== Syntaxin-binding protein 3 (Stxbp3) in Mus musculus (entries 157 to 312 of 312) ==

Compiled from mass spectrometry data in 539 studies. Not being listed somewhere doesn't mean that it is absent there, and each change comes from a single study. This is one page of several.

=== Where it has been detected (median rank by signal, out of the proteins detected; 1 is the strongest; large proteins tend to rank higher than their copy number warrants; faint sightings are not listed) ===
- preCFU-E bone marrow progenitors [#2300 of 4400 (1 study)]
- reprogrammed hepatocytes [#2100 of 3800 (1 study)]
- left ventricle [#2400 of 4900 (4 studies, 2000 to 3100)]
- Paneth cells [#2400 of 4600 (1 study)]
- spleen B cells [#2700 of 5900 (2 studies, 2500 to 2900)]
- hippocampus [#2500 of 5100 (26 studies, middle half 1900 to 2700)]
- spinal cord stem cell cultures [#3100 of 7700 (1 study)]
- cerebral cortex [#2900 of 6700 (8 studies, middle half 2500 to 3500)]
- activated B cells [#3200 of 7800 (2 studies, 2400 to 3900)]
- cortical GFP-negative cells [#2200 of 3900 (2 studies, 1700 to 2800)]
- pancreatic cancer organoids [#2600 of 5100 (1 study)]
- naive CD8+ T cells [#2500 of 4700 (2 studies, 2300 to 2700)]
- muscle-tendon junction [#2100 of 3400 (1 study)]
- pancreatic islets [#3100 of 7200 (4 studies, 2300 to 3500)]
- RAW264.7 cells [#2700 of 5300 (3 studies, 2400 to 2900)]
- calvaria [#2500 of 4600 (1 study)]
- neural retina [#2900 of 6200 (2 studies, 2500 to 3400)]
- natural killer cells [#2500 of 4600 (2 studies, 2400 to 2700)]
- CD4+ T cells [#3200 of 7100 (6 studies, 1700 to 4500)]
- mIMCD-3 cells [#2700 of 5100 (2 studies, 2500 to 2900)]
- pancreatic cancer cells [#3200 of 7100 (1 study)]
- tendon [#2300 of 3600 (1 study)]
- colon (Mus musculus with Citrobacter rodentium) [#2600 of 4700 (1 study)]
- NIH-3T3 cells [#2700 of 4900 (5 studies, 2300 to 3700)]
- peritoneal mast cells [#2700 of 4700 (1 study)]
- bEnd.3 cells [#2800 of 5300 (2 studies, 2400 to 3300)]
- full-grown oocytes [#2500 of 4200 (1 study)]
- forepaw [#2300 of 3500 (1 study)]
- Th2 cells [#3300 of 7200 (2 studies, 2900 to 3700)]
- LM3 cells [#3000 of 5800 (1 study)]
- T-cell blasts [#2500 of 4100 (1 study)]
- leukemia stem cells [#3100 of 6100 (2 studies, 1200 to 4900)]
- small cell lung cancer cells [#3000 of 5700 (1 study)]
- intestinal organoids [#2900 of 5300 (2 studies, 2800 to 3000)]
- MEF cells [#2900 of 5100 (1 study)]
- spermatocytes [#3400 of 7000 (1 study)]
- hippocampal neurons [#3500 of 7300 (2 studies, 2900 to 4100)]
- Hoxb8-derived neutrophils [#2600 of 3900 (1 study)]
- lung adenocarcinoma cells [#3100 of 5500 (1 study)]
- B16-F10 cells [#3500 of 7400 (1 study)]
- CD8+ T cells [#3400 of 6800 (9 studies, middle half 3100 to 3700)]
- pluripotent stem cells [#3500 of 7000 (1 study)]
- blood progenitor cells [#3800 of 8300 (1 study)]
- spermatogonia [#3200 of 5900 (2 studies, 2900 to 3600)]
- T cells [#3300 of 6100 (3 studies, 1900 to 4600)]
- calvarial osteoblasts [#2900 of 4800 (1 study)]
- BV-2 cells [#3600 of 7100 (2 studies, 3300 to 3900)]
- somites [#3700 of 7500 (1 study)]
- BMA3.1A7 cells [#3200 of 5500 (1 study)]
- ovary [#3600 of 6900 (2 studies, 2400 to 4700)]
- testis [#3800 of 7800 (4 studies, 2500 to 5300)]
- cancer-associated fibroblasts [#3200 of 5500 (1 study)]
- embryonic stem cells [#3300 of 5700 (13 studies, middle half 3100 to 3400)]
- anterior presomitic mesoderm [#3900 of 7500 (1 study)]
- activated splenocytes [#3200 of 5000 (1 study)]
- forearm bone [#3600 of 6400 (1 study)]
- spinal cord neural stem cells [#3300 of 5400 (1 study)]
- cardiac outflow tract [#3600 of 6200 (1 study)]
- lung tumor [#3400 of 5500 (1 study)]
- mini-oocytes [#3500 of 6000 (1 study)]
- Neuro-2a cells [#3900 of 7200 (2 studies, 3000 to 4700)]
- Ba/F3 cells [#3400 of 5300 (2 studies)]
- femur [#3700 of 6200 (1 study)]
- primary myoblasts [#3300 of 5000 (2 studies, 2800 to 3800)]
- posterior presomitic mesoderm [#4100 of 7400 (1 study)]
- cytotoxic T cells [#4000 of 6800 (3 studies, 3800 to 4000)]
- bone marrow inflammatory monocytes [#4000 of 6700 (1 study)]
- mammary xenograft tumor (Homo sapiens with Mus musculus) [#4600 of 8300 (1 study)]
- AML cells [#3900 of 5600 (1 study)]
- γδT17 cells [#4100 of 6100 (1 study)]
- pelvis [#4100 of 6100 (1 study)]
- hematopoietic progenitor cells [#4500 of 6600 (1 study)]
- MIN6 cells [#5100 of 8300 (1 study)]
- hippocampal graft (Homo sapiens with Mus musculus) [#5200 of 7600 (1 study)]

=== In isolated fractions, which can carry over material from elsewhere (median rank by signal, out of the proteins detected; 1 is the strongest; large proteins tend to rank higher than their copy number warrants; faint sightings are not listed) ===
- splenic dendritic cells, plasma membrane [#130 of 1400 (1 study)]
- dermal microvascular endothelial cells, extracellular vesicles [#270 of 3300 (1 study)]
- brain, myelin [#210 of 1300 (2 studies, 100 to 320)]
- T-cell blasts, T-cell immunological synaptosomes [#340 of 3300 (1 study)]
- MH-S cells, extracellular vesicles [#410 of 4300 (1 study)]
- T-cell blasts, exosomes [#460 of 3100 (1 study)]
- MC3T3-E1 cells, matrix vesicles [#430 of 1600 (1 study)]
- E0771 LM2 cells, plasma membrane [#620 of 3300 (1 study)]
- cytotoxic T cells, extracellular vesicles [#450 of 1500 (1 study)]
- spleen, integral membranes [#560 of 2200 (1 study)]
- spinal cord, insoluble fraction [#760 of 3800 (1 study)]
- brain, membranes [#830 of 3900 (3 studies, 740 to 890)]
- lung, extracellular vesicles [#700 of 2600 (1 study)]
- brain and spinal cord, myelin [#910 of 4400 (1 study)]
- heart left ventricle, soluble fraction [#880 of 3800 (1 study)]
- retina, membranes [#960 of 4200 (1 study)]
- GT1-7 cells, light organelle pellet [#900 of 3500 (1 study)]
- hippocampus, synaptosomes [#1400 of 8100 (1 study)]
- heart, membranes [#1100 of 4900 (1 study)]
- brain, synaptic vesicles [#920 of 3100 (1 study)]
- brain microvessels, microvascular fragments [#1600 of 9100 (1 study)]
- brain endothelial cells, extracellular vesicles [#1300 of 4900 (1 study)]
- cerebral cortex, synaptosomes [#1600 of 8100 (1 study)]
- liver, cytoplasm [#1500 of 6600 (1 study)]
- gastrocnemius muscle, soluble fraction [#1200 of 4300 (1 study)]
- mesothelial cells, membranes [#1500 of 6000 (1 study)]
- cerebral cortex, synaptoneurosomes [#1900 of 8600 (1 study)]
- bone marrow, membranes [#1900 of 8500 (1 study)]

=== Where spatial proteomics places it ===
- plasma membrane [cortical neurons, liver, E14TG2a cells]

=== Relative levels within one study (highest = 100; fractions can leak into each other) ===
- lung 100, kidney 39, thymus 23, spleen 16
- cultured microglia 100, microglia 39, BV-2 cells 37
- gonadal adipose tissue 100, lung 92, subcutaneous white adipose tissue 82, small intestine 72, down to liver 30
- fractions of neural stem cells: nucleus 100, whole 67, cytosol 33
- fractions of 4T1 cells: small extracellular vesicles 100, large extracellular vesicles 40, 2800 g pellet 25, motile vesicles 20, down to blebbisomes 11

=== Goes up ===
- 4 weeks vs 1 week of age — brain of C57BL/6J mice — 2.7× (n=9)
- 3 months vs 1 month old, wild type — crude synaptic vesicle fraction from brains of mice — 1.5× (n=3)
- Elp3 knockout vs control, both with 50 nM rapamycin — mouse EPP2 pancreatic cancer cells with doxycycline-induced Cas9 — 1.6× (n=5)
- day 4 neutrophils vs day 0 progenitors, control cells — neutrophils differentiated from mouse Hoxb8 cells for 4 days vs mouse Hoxb8 cell-derived progenitors, before differentiation — 2.4× (n=3)
- unilateral ureteral obstruction vs sham operation — kidney of adult mice — 1.7× (n=5)
- 4 weeks vs 1 week of age — kidney of C57BL/6J mice — 1.7× (n=10)
- p62 T352A knock-in vs p62 wild type, both with hepatocyte Atg7 knockout — cytoplasmic fraction of livers from 3-month-old C57BL/6 mice — 1.7×
- LPS (100 ng/ml, 24 h) vs untrained — macrophages differentiated in culture from mouse Hoxb8 progenitors with M-CSF — 2.1× (n=4)
- poly(I:C) (10 µg/ml, 24 h) vs untrained — macrophages differentiated in culture from mouse Hoxb8 progenitors with M-CSF — 2.3× (n=4)
- osmotic stress (sucrose 450 mosm/L, 24 h) vs control medium, both Bpgm knockdown — mouse embryonic fibroblast (MEF) cells — 1.5× (n=5)
- 24 h 2D culture of primary hepatocytes vs whole liver — primary hepatocytes isolated from liver of adult male C57BL/6NTac mice and 2D-cultured vs liver of adult male C57BL/6NTac mice — 4.6× (n=8)
- ERK inhibitor (24 h) vs DMSO — primary myoblasts isolated from mouse gastrocnemius muscle and expanded in culture — 1.7× (n=3)
- IFN-γ activation vs resting — phagosomes isolated from RAW264.7 mouse macrophages — 4.2× (n=3)
- glutamatergic neuron-specific Fbxo7 knockout vs wild type — synaptic membrane fraction from striatum of mice — 1.8× (n=3)

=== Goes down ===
- LPS + IL-4 stimulation vs naive — primary B cells from mouse lymph nodes, activated in culture — 1.6× (n=3)
- anti-IgM + anti-CD40 (40 h) vs naive — B cells purified from lymph nodes of adult C57BL/6 mice — 1.6× (n=3)
- anti-IgM + anti-CD40 + IL-4 (40 h) vs naive — B cells purified from lymph nodes of adult C57BL/6 mice — 1.5× (n=3)
- anti-IgM + IL-4 (40 h) vs naive — B cells purified from lymph nodes of adult C57BL/6 mice — 1.5× (n=3)
- wild-type C. rodentium-attached cells (6 dpi) vs uninfected — EpCAM+ colonic epithelial cells sorted from distal colon of C57BL/6 mice — 1.7× (n=3)
- CRM12 C. rodentium-attached cells (6 dpi) vs uninfected — EpCAM+ colonic epithelial cells sorted from distal colon of C57BL/6 mice — 1.5× (n=3)
- epiblast-like cells (48 h differentiation) vs naive embryonic stem cells, both wild type — epiblast-like cells differentiated for 48 h from mouse J1 embryonic stem cells vs naive mouse J1 embryonic stem cells cultured in 2i/LIF — 1.7× (n=3)
- 4 weeks high-fat diet then 4 weeks chow vs 8 weeks regular chow — epididymal visceral white adipose tissue of mice — quantified only in chow 8 wk (n=5)
- wild-type Citrobacter rodentium infection vs uninfected — intestinal epithelial cells isolated from the colon of mice — 1.4× (n=2)
- DEN-induced tumor vs nontumor tissue of DEN-treated mice — mitochondria isolated from liver of adult C3H/HeJ mice — 1.7× (n=9)
- hepatocyte Tsc1 knockout with RagA GTP vs wild type — livers of adult female mice after 24 h fasting — 1.4× (n=4)
- hepatocyte-specific Atg7 knockout vs control — cytoplasmic fraction of livers from 3-month-old C57BL/6 mice — 1.7×
- 4F mini-oocytes (day 21) vs in vivo fully grown oocytes — oocyte-like cells (mini-oocytes) induced in culture from mouse embryonic stem cells vs fully grown oocytes collected from ovaries of mice — 1.7× (n=3)
- postnatal day 21 vs day 15 — oocytes isolated from mouse ovaries — 64× (n=6)
- early pachytene vs zygotene spermatocytes — sorted male germ cells from mouse testis — 1.5× (n=3)

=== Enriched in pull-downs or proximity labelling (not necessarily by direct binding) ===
- neurofascin-155-TurboID proximity labelling vs no-TurboID control — streptavidin pull-downs from sternocleidomastoid muscle of biotin-injected mice — quantified only in Nfasc-TurboID (n=2)

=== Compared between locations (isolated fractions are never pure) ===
- MoVes vs small EVs — extracellular vesicles from mouse 4T1 breast cancer cells — 4.1× lower (n=3)
- MoVes vs large EVs — extracellular vesicles from mouse 4T1 breast cancer cells — 2.2× lower (n=3)
- isolated brain endothelial cells vs full brain tissue — Mus musculus — 2.3× higher (n=4)
- dorsal spinal cord vs dorsal root ganglia — Mus musculus — 1.8× higher (n=6)
- lung vs kidney — Mus musculus — 2.2× higher (n=3)
- lung vs liver, ZT7 — Mus musculus nuclear extract — 2.1× higher (n=3)
- nucleus vs whole cell input — mouse neural stem cells — 1.5× higher (n=4)
- nucleus vs cytosol — mouse neural stem cells — 3× higher (n=4)
- TIS vs parental cell lysate — Mus musculus T-cell blasts — 91× higher (n=3)
- exosomes vs parental cell lysate — Mus musculus T-cell blasts — 93× higher (n=3)
- TIS vs parental cell lysate — Mus musculus T-cell blasts — 45× higher (n=3)
- exosomes vs parental cell lysate — Mus musculus T-cell blasts — 37× higher (n=3)

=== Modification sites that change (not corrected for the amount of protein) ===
- S588 phosphorylation (Q60770): chronic insulin vs untreated, both insulin-stimulated — mouse 3T3-L1 adipocytes differentiated in culture — 1.6× lower (n=4)
- S588 phosphorylation (Q60770): dexamethasone vs untreated, both insulin-stimulated — mouse 3T3-L1 adipocytes differentiated in culture — 1.6× lower (n=4)
- S588 phosphorylation (Q60770): dexamethasone vs untreated, both unstimulated — mouse 3T3-L1 adipocytes differentiated in culture — 1.7× lower (n=4)
- S588 phosphorylation (Q60770): human ULK1 re-expression vs vector control, both starved in HBSS — ULK1/ULK2 double knockout mouse embryonic fibroblasts — 5.1× higher (n=5)
- Y521 phosphorylation (Q60770): full-length Fgfr2 overexpression vs GFP — mouse NMuMG mammary epithelial cells stably expressing the indicated construct — quantified only in Fgfr2-FL (n=4)
- Y521 phosphotyrosine (Q60770): Fgfr2 lacking exon 18 vs full-length Fgfr2 — mouse NMuMG mammary epithelial cells stably expressing the indicated construct — 2.5× lower (n=3)